Title: RAB3D (Ras-related protein Rab-3), Equus caballus [F7DZ70]

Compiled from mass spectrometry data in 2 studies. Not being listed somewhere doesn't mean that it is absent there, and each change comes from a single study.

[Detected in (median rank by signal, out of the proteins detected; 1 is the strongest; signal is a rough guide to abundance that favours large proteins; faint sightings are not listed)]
- endometrium  no. 710 of 2000 (1 study)
- superficial digital flexor tendon  no. 2800 of 4600 (1 study)
- common digital extensor tendon  no. 2700 of 3800 (1 study)
- deep digital flexor tendon  no. 2700 of 3900 (1 study)